# tjp3, Tight junction protein 3, Danio rerio

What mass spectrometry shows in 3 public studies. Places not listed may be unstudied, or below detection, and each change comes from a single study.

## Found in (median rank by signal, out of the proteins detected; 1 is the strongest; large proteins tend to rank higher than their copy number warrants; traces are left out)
- sperm: no. 1400 of 4700 (1 study)
- liver: no. 2500 of 5200 (1 study)
- larval trunk: no. 3600 of 5700 (1 study)